**Cavia porcellus PCYOX1 Prenylcys_lyase domain-containing protein [H0UZ00]**

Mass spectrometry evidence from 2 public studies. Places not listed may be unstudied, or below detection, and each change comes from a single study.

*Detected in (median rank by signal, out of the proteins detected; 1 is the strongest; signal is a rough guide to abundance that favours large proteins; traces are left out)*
cochlea | rank 220 of 1300 (1 study)
sclera | rank 580 of 6100 (1 study)
choroid | rank 630 of 6700 (1 study)
retina | rank 840 of 6600 (1 study)